**ITGB5, Integrin beta in Gallus gallus**

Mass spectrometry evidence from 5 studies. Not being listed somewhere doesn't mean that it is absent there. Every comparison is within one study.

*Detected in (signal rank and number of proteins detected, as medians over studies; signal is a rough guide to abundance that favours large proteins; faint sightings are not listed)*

* embryonic fibroblasts [#720 of 2300 (1 study)]
* midbrain [#2100 of 5800 (1 study)]
* liver [#3400 of 5300 (1 study)]
* chondrogenic micromass culture [#4000 of 5900 (1 study)]

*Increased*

* day 15 vs day 1 of chondrogenic culture [chondrogenic micromass cultures from chicken embryonic limb bud chondroprogenitor cells]: 2.9× (n=3)
* day 6 vs day 1 of chondrogenic culture [chondrogenic micromass cultures from chicken embryonic limb bud chondroprogenitor cells]: 3.2× (n=3)

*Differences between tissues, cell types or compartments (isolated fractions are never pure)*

* migrasomes (collagen) vs cell body [Gallus gallus embryo cells]: 5× higher (n=3)